**CL 68:1**

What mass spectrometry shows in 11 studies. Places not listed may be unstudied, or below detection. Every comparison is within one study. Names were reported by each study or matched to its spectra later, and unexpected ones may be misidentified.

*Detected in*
* sciatic nerve (Mus musculus)	2 studies
* kidney (Mus musculus)	2 studies
* GSC 8-11 cells (Homo sapiens)	1 study
* BT-549 cells (Homo sapiens)	1 study
* A375 cells (Homo sapiens)	1 study
* retina (Mus musculus)	1 study
* blood plasma (Mus musculus)	1 study
* liver (Mus musculus)	1 study
* cultured cells (Mycoplasma mycoides)	1 study
* distal colon (Rattus norvegicus)	1 study
* colon (Rattus norvegicus)	1 study
* intestinal neoplasm (Rattus norvegicus)	1 study

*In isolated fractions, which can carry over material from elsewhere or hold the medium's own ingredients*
* gastrocnemius muscle, mitochondria (Rattus norvegicus)	1 study

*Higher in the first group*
* fish oil vs no fish oil, without tumor [distal colon of rats]: 2.5× (n=3)
* fish oil vs no fish oil, with tumor [distal colon of rats]: 2.1× (n=3)

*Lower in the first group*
* eleostearic acid (25 µM, 8 h) vs vehicle, both with ACSL1 siRNA [human BT-549 breast cancer cells]: 2× (n=3)